== 2R,3R-Dihydroxybutyric acid ==

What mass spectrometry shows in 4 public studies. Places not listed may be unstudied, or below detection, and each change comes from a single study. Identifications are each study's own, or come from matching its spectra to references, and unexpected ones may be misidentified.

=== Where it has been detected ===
- edible part (Capsicum annuum) — 1 study
- edible part (Daucus carota) — 1 study
- edible part (Fragaria x ananassa) — 1 study
- edible part (Lactuca sativa) — 1 study
- cecum (Mus musculus with Escherichia coli) — 1 study
- cecum (Mus musculus) — 1 study
- blood serum (Mus musculus) — 1 study
- edible part (Ocimum basilicum) — 1 study
- edible part (Prunus persica) — 1 study

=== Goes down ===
- amoxicillin vs vehicle, in luminal contents of the distal small intestine of C57BL/6 mice: 2.3-fold (n=6)